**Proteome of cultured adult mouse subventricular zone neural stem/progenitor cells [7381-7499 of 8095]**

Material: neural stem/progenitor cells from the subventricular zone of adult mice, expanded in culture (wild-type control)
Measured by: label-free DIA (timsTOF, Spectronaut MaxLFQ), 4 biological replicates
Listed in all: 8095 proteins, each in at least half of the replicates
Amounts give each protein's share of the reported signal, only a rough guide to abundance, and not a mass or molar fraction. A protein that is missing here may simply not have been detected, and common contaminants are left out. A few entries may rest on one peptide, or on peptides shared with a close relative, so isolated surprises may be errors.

{"rank": 7381, "symbol": "Zscan26", "description": "Zinc finger and SCAN domain-containing protein 26", "amount (ppm)": 1.3, "found in": "4/4"}
{"rank": 7382, "symbol": "Tox3", "description": "TOX high mobility group box family member 3", "amount (ppm)": 1.3, "found in": "4/4"}
{"rank": 7383, "symbol": "Mtnap1", "description": "Mitochondrial nucleoid-associated protein 1", "amount (ppm)": 1.3, "found in": "4/4"}
{"rank": 7384, "symbol": "Abcb1b", "description": "ATP-dependent translocase ABCB1", "amount (ppm)": 1.3, "found in": "4/4"}
{"rank": 7385, "symbol": "Nus1", "description": "Dehydrodolichyl diphosphate synthase complex subunit Nus1", "amount (ppm)": 1.3, "found in": "4/4"}
{"rank": 7386, "symbol": "Atrip", "description": "ATR-interacting protein", "amount (ppm)": 1.3, "found in": "4/4"}
{"rank": 7387, "symbol": "Neil1", "description": "Endonuclease 8-like 1", "amount (ppm)": 1.3, "found in": "4/4"}
{"rank": 7388, "symbol": "Ttc39c", "description": "Tetratricopeptide repeat protein 39C", "amount (ppm)": 1.3, "found in": "4/4"}
{"rank": 7389, "symbol": "Zrsr2-ps1", "description": "U2 small nuclear ribonucleoprotein auxiliary factor 35 kDa subunit-related protein 2-like", "amount (ppm)": 1.3, "found in": "4/4"}
{"rank": 7390, "symbol": "Ap5s1", "description": "AP-5 complex subunit sigma-1", "amount (ppm)": 1.3, "found in": "4/4"}
{"rank": 7391, "symbol": "Msantd4", "description": "Myb/SANT-like DNA-binding domain-containing protein 4", "amount (ppm)": 1.3, "found in": "4/4"}
{"rank": 7392, "symbol": "Grid1", "description": "Glutamate receptor ionotropic, delta-1", "amount (ppm)": 1.3, "found in": "4/4"}
{"rank": 7393, "symbol": "Pawr", "description": "PRKC apoptosis WT1 regulator protein", "amount (ppm)": 1.3, "found in": "4/4"}
{"rank": 7394, "symbol": "Sik2", "description": "Serine/threonine-protein kinase SIK2", "amount (ppm)": 1.3, "found in": "4/4"}
{"rank": 7395, "symbol": "Intu", "description": "Protein inturned", "amount (ppm)": 1.3, "found in": "4/4"}
{"rank": 7396, "symbol": "Tnfrsf1a", "description": "Tumor necrosis factor receptor superfamily member 1A", "amount (ppm)": 1.3, "found in": "4/4"}
{"rank": 7397, "symbol": "Bcl7b", "description": "B-cell CLL/lymphoma 7 protein family member B", "amount (ppm)": 1.3, "found in": "4/4"}
{"rank": 7398, "symbol": "Nkx2-2", "description": "Homeobox protein Nkx-2.2", "amount (ppm)": 1.3, "found in": "4/4"}
{"rank": 7399, "symbol": "Sox4", "description": "Transcription factor SOX-4", "amount (ppm)": 1.3, "found in": "4/4"}
{"rank": 7400, "symbol": "Mllt10", "description": "Protein AF-10", "amount (ppm)": 1.3, "found in": "4/4"}
{"rank": 7401, "symbol": "Mlx", "description": "Max-like protein X", "amount (ppm)": 1.3, "found in": "4/4"}
{"rank": 7402, "symbol": "Immp1l", "description": "Mitochondrial inner membrane protease subunit 1", "amount (ppm)": 1.3, "found in": "4/4"}
{"rank": 7403, "symbol": "Capn5", "description": "Calpain-5", "amount (ppm)": 1.3, "found in": "4/4"}
{"rank": 7404, "symbol": "Catsperb", "description": "Cation channel sperm-associated auxiliary subunit beta", "amount (ppm)": 1.3, "found in": "4/4"}
{"rank": 7405, "symbol": "Hrh1", "description": "Histamine H1 receptor", "amount (ppm)": 1.2, "found in": "4/4"}
{"rank": 7406, "symbol": "Mgat4a", "description": "Alpha-1,3-mannosyl-glycoprotein 4-beta-N-acetylglucosaminyltransferase A", "amount (ppm)": 1.2, "found in": "4/4"}
{"rank": 7407, "symbol": "Rpusd1", "description": "RNA pseudouridylate synthase domain-containing protein 1", "amount (ppm)": 1.2, "found in": "4/4"}
{"rank": 7408, "symbol": "Nt5m", "description": "5'(3')-deoxyribonucleotidase, mitochondrial", "amount (ppm)": 1.2, "found in": "4/4"}
{"rank": 7409, "symbol": "Nsg1", "description": "Neuronal vesicle trafficking-associated protein 1", "amount (ppm)": 1.2, "found in": "4/4"}
{"rank": 7410, "symbol": "Mark4", "description": "MAP/microtubule affinity-regulating kinase 4", "amount (ppm)": 1.2, "found in": "4/4"}
{"rank": 7411, "symbol": "Dtnb", "description": "Dystrobrevin beta", "amount (ppm)": 1.2, "found in": "4/4"}
{"rank": 7412, "symbol": "Slc9a9", "description": "Sodium/hydrogen exchanger 9", "amount (ppm)": 1.2, "found in": "4/4"}
{"rank": 7413, "symbol": "Adck5", "description": "Uncharacterized aarF domain-containing protein kinase 5", "amount (ppm)": 1.2, "found in": "4/4"}
{"rank": 7414, "symbol": "Nanos1", "description": "Nanos homolog 1", "amount (ppm)": 1.2, "found in": "4/4"}
{"rank": 7415, "symbol": "Ube2w", "description": "Ubiquitin-conjugating enzyme E2 W", "amount (ppm)": 1.2, "found in": "4/4"}
{"rank": 7416, "symbol": "Tspan7", "description": "Tetraspanin-7", "amount (ppm)": 1.2, "found in": "4/4"}
{"rank": 7417, "symbol": "Kat14", "description": "Cysteine-rich protein 2-binding protein", "amount (ppm)": 1.2, "found in": "4/4"}
{"rank": 7418, "symbol": "Pcmtd1", "description": "Protein-L-isoaspartate O-methyltransferase domain-containing protein 1", "amount (ppm)": 1.2, "found in": "4/4"}
{"rank": 7419, "symbol": "Atpsckmt", "description": "ATP synthase subunit C lysine N-methyltransferase", "amount (ppm)": 1.2, "found in": "4/4"}
{"rank": 7420, "symbol": "Etv1", "description": "ETS translocation variant 1", "amount (ppm)": 1.2, "found in": "4/4"}
{"rank": 7421, "symbol": "Snrnp35", "description": "U11/U12 small nuclear ribonucleoprotein 35 kDa protein", "amount (ppm)": 1.2, "found in": "4/4"}
{"rank": 7422, "symbol": "Tulp4", "description": "Tubby-related protein 4", "amount (ppm)": 1.2, "found in": "4/4"}
{"rank": 7423, "symbol": "Mpv17l2", "description": "Mpv17-like protein 2", "amount (ppm)": 1.2, "found in": "4/4"}
{"rank": 7424, "symbol": "P0C913", "description": "Overexpressed in colon carcinoma 1 protein homolog", "amount (ppm)": 1.2, "found in": "4/4"}
{"rank": 7425, "symbol": "Eif5a2", "description": "Eukaryotic translation initiation factor 5A-2", "amount (ppm)": 1.2, "found in": "4/4"}
{"rank": 7426, "symbol": "Kctd20", "description": "BTB/POZ domain-containing protein KCTD20", "amount (ppm)": 1.2, "found in": "4/4"}
{"rank": 7427, "symbol": "Snn", "description": "Stannin", "amount (ppm)": 1.2, "found in": "4/4"}
{"rank": 7428, "symbol": "Me3", "description": "NADP-dependent malic enzyme, mitochondrial", "amount (ppm)": 1.2, "found in": "4/4"}
{"rank": 7429, "symbol": "Ccdc126", "description": "Coiled-coil domain-containing protein 126", "amount (ppm)": 1.2, "found in": "4/4"}
{"rank": 7430, "symbol": "Slc39a3", "description": "Zinc transporter ZIP3", "amount (ppm)": 1.2, "found in": "4/4"}
{"rank": 7431, "symbol": "Prelid1", "description": "PRELI domain-containing protein 1, mitochondrial", "amount (ppm)": 1.2, "found in": "4/4"}
{"rank": 7432, "symbol": "Pold4", "description": "DNA polymerase delta subunit 4", "amount (ppm)": 1.2, "found in": "4/4"}
{"rank": 7433, "symbol": "Trim21", "description": "E3 ubiquitin-protein ligase TRIM21", "amount (ppm)": 1.2, "found in": "4/4"}
{"rank": 7434, "symbol": "Elovl4", "description": "Very long chain fatty acid elongase 4", "amount (ppm)": 1.2, "found in": "4/4"}
{"rank": 7435, "symbol": "F2r", "description": "Proteinase-activated receptor 1", "amount (ppm)": 1.2, "found in": "4/4"}
{"rank": 7436, "symbol": "Fastkd1", "description": "FAST kinase domain-containing protein 1, mitochondrial", "amount (ppm)": 1.2, "found in": "4/4"}
{"rank": 7437, "symbol": "Phlda1", "description": "Pleckstrin homology-like domain family A member 1", "amount (ppm)": 1.2, "found in": "4/4"}
{"rank": 7438, "symbol": "Swsap1", "description": "ATPase SWSAP1", "amount (ppm)": 1.2, "found in": "4/4"}
{"rank": 7439, "symbol": "Nlgn4l", "description": "Neuroligin 4-like", "amount (ppm)": 1.2, "found in": "4/4"}
{"rank": 7440, "symbol": "Dynlt3", "description": "Dynein light chain Tctex-type 3", "amount (ppm)": 1.2, "found in": "4/4"}
{"rank": 7441, "symbol": "Itpkc", "description": "Inositol-trisphosphate 3-kinase C", "amount (ppm)": 1.2, "found in": "4/4"}
{"rank": 7442, "symbol": "Snrnp48", "description": "U11/U12 small nuclear ribonucleoprotein 48 kDa protein", "amount (ppm)": 1.2, "found in": "4/4"}
{"rank": 7443, "symbol": "Fbxl6", "description": "F-box/LRR-repeat protein 6", "amount (ppm)": 1.2, "found in": "4/4"}
{"rank": 7444, "symbol": "Cep164", "description": "Centrosomal protein of 164 kDa", "amount (ppm)": 1.2, "found in": "4/4"}
{"rank": 7445, "symbol": "Inpp5a", "description": "Inositol polyphosphate-5-phosphatase A", "amount (ppm)": 1.2, "found in": "4/4"}
{"rank": 7446, "symbol": "Prdm15", "description": "PR domain zinc finger protein 15", "amount (ppm)": 1.2, "found in": "4/4"}
{"rank": 7447, "symbol": "Mertk", "description": "Tyrosine-protein kinase Mer", "amount (ppm)": 1.2, "found in": "3/4"}
{"rank": 7448, "symbol": "Exo1", "description": "Exonuclease 1", "amount (ppm)": 1.2, "found in": "4/4"}
{"rank": 7449, "symbol": "Pxylp1", "description": "2-phosphoxylose phosphatase 1", "amount (ppm)": 1.2, "found in": "4/4"}
{"rank": 7450, "symbol": "Il17rd", "description": "Interleukin-17 receptor D", "amount (ppm)": 1.2, "found in": "4/4"}
{"rank": 7451, "symbol": "Snrnp25", "description": "U11/U12 small nuclear ribonucleoprotein 25 kDa protein", "amount (ppm)": 1.2, "found in": "4/4"}
{"rank": 7452, "symbol": "Tpst2", "description": "Protein-tyrosine sulfotransferase 2", "amount (ppm)": 1.2, "found in": "4/4"}
{"rank": 7453, "symbol": "Mbtps2", "description": "Membrane-bound transcription factor site-2 protease", "amount (ppm)": 1.2, "found in": "4/4"}
{"rank": 7454, "symbol": "Cep290", "description": "Centrosomal protein of 290 kDa", "amount (ppm)": 1.2, "found in": "4/4"}
{"rank": 7455, "symbol": "Ninj1", "description": "Ninjurin-1", "amount (ppm)": 1.2, "found in": "4/4"}
{"rank": 7456, "symbol": "Znf8", "description": "Zinc finger protein 8", "amount (ppm)": 1.2, "found in": "4/4"}
{"rank": 7457, "symbol": "Vps54", "description": "Vacuolar protein sorting-associated protein 54", "amount (ppm)": 1.2, "found in": "4/4"}
{"rank": 7458, "symbol": "H2-T23", "description": "H-2 class I histocompatibility antigen, D-37 alpha chain", "amount (ppm)": 1.1, "found in": "4/4"}
{"rank": 7459, "symbol": "Arl5b", "description": "ADP-ribosylation factor-like protein 5B", "amount (ppm)": 1.1, "found in": "4/4"}
{"rank": 7460, "symbol": "Smyd4", "description": "Protein-lysine N-methyltransferase SMYD4", "amount (ppm)": 1.1, "found in": "4/4"}
{"rank": 7461, "symbol": "Cacng7", "description": "Voltage-dependent calcium channel gamma-7 subunit", "amount (ppm)": 1.1, "found in": "4/4"}
{"rank": 7462, "symbol": "G6pc3", "description": "Glucose-6-phosphatase 3", "amount (ppm)": 1.1, "found in": "4/4"}
{"rank": 7463, "symbol": "Cdc7", "description": "Cell division cycle 7-related protein kinase", "amount (ppm)": 1.1, "found in": "4/4"}
{"rank": 7464, "symbol": "MNCb-2990", "description": "Uncharacterized protein C14orf119 homolog", "amount (ppm)": 1.1, "found in": "4/4"}
{"rank": 7465, "symbol": "Rras2", "description": "Ras-related protein R-Ras2", "amount (ppm)": 1.1, "found in": "4/4"}
{"rank": 7466, "symbol": "Spata2", "description": "Spermatogenesis-associated protein 2", "amount (ppm)": 1.1, "found in": "4/4"}
{"rank": 7467, "symbol": "Dmtf1", "description": "Cyclin-D-binding Myb-like transcription factor 1", "amount (ppm)": 1.1, "found in": "4/4"}
{"rank": 7468, "symbol": "Six5", "description": "Homeobox protein SIX5", "amount (ppm)": 1.1, "found in": "4/4"}
{"rank": 7469, "symbol": "Atg13", "description": "Autophagy-related protein 13", "amount (ppm)": 1.1, "found in": "4/4"}
{"rank": 7470, "symbol": "Ubox5", "description": "RING finger protein 37", "amount (ppm)": 1.1, "found in": "4/4"}
{"rank": 7471, "symbol": "Ltbp4", "description": "Latent-transforming growth factor beta-binding protein 4", "amount (ppm)": 1.1, "found in": "4/4"}
{"rank": 7472, "symbol": "Mtmr14", "description": "Phosphatidylinositol-3,5-bisphosphate 3-phosphatase MTMR14", "amount (ppm)": 1.1, "found in": "4/4"}
{"rank": 7473, "symbol": "Fzd9", "description": "Frizzled-9", "amount (ppm)": 1.1, "found in": "4/4"}
{"rank": 7474, "symbol": "Psmb10", "description": "Proteasome subunit beta type-10", "amount (ppm)": 1.1, "found in": "4/4"}
{"rank": 7475, "symbol": "Ash1l", "description": "Histone-lysine N-methyltransferase ASH1L", "amount (ppm)": 1.1, "found in": "4/4"}
{"rank": 7476, "symbol": "Ssh1", "description": "Protein phosphatase Slingshot homolog 1", "amount (ppm)": 1.1, "found in": "3/4"}
{"rank": 7477, "symbol": "Sidt2", "description": "SID1 transmembrane family member 2", "amount (ppm)": 1.1, "found in": "4/4"}
{"rank": 7478, "symbol": "Trim8", "description": "E3 ubiquitin-protein ligase TRIM8", "amount (ppm)": 1.1, "found in": "4/4"}
{"rank": 7479, "symbol": "Ttc38", "description": "Tetratricopeptide repeat protein 38", "amount (ppm)": 1.1, "found in": "4/4"}
{"rank": 7480, "symbol": "Lacc1", "description": "Purine nucleoside phosphorylase LACC1", "amount (ppm)": 1.1, "found in": "4/4"}
{"rank": 7481, "symbol": "Kctd2", "description": "BTB/POZ domain-containing protein KCTD2", "amount (ppm)": 1.1, "found in": "4/4"}
{"rank": 7482, "symbol": "Shf", "description": "SH2 domain-containing adapter protein F", "amount (ppm)": 1.1, "found in": "4/4"}
{"rank": 7483, "symbol": "Mybl2", "description": "Myb-related protein B", "amount (ppm)": 1.1, "found in": "4/4"}
{"rank": 7484, "symbol": "Cdt1", "description": "DNA replication factor Cdt1", "amount (ppm)": 1.1, "found in": "4/4"}
{"rank": 7485, "symbol": "Q3UUX7", "description": "Uncharacterized protein C4orf46 homolog", "amount (ppm)": 1.1, "found in": "4/4"}
{"rank": 7486, "symbol": "Fundc1", "description": "FUN14 domain-containing protein 1", "amount (ppm)": 1.1, "found in": "2/4"}
{"rank": 7487, "symbol": "Snx21", "description": "Sorting nexin-21", "amount (ppm)": 1.1, "found in": "4/4"}
{"rank": 7488, "symbol": "Cd99l2", "description": "CD99 antigen-like protein 2", "amount (ppm)": 1.1, "found in": "4/4"}
{"rank": 7489, "symbol": "Pde3a", "description": "cGMP-inhibited 3',5'-cyclic phosphodiesterase 3A", "amount (ppm)": 1.1, "found in": "4/4"}
{"rank": 7490, "symbol": "Znf672", "description": "Zinc finger protein 672", "amount (ppm)": 1.1, "found in": "4/4"}
{"rank": 7491, "symbol": "Crem", "description": "cAMP-responsive element modulator", "amount (ppm)": 1.1, "found in": "4/4"}
{"rank": 7492, "symbol": "Nav3", "description": "Neuron navigator 3", "amount (ppm)": 1.1, "found in": "4/4"}
{"rank": 7493, "symbol": "Sap30l", "description": "Histone deacetylase complex subunit SAP30L", "amount (ppm)": 1.1, "found in": "4/4"}
{"rank": 7494, "symbol": "Cav2", "description": "Caveolin-2", "amount (ppm)": 1.1, "found in": "4/4"}
{"rank": 7495, "symbol": "Pstpip2", "description": "Proline-serine-threonine phosphatase-interacting protein 2", "amount (ppm)": 1.1, "found in": "4/4"}
{"rank": 7496, "symbol": "Mast3", "description": "Microtubule-associated serine/threonine-protein kinase 3", "amount (ppm)": 1.1, "found in": "4/4"}
{"rank": 7497, "symbol": "Evc2", "description": "Limbin", "amount (ppm)": 1.1, "found in": "4/4"}
{"rank": 7498, "symbol": "Stk40", "description": "Serine/threonine-protein kinase 40", "amount (ppm)": 1.1, "found in": "4/4"}
{"rank": 7499, "symbol": "Brms1", "description": "Breast cancer metastasis-suppressor 1 homolog", "amount (ppm)": 1.1, "found in": "4/4"}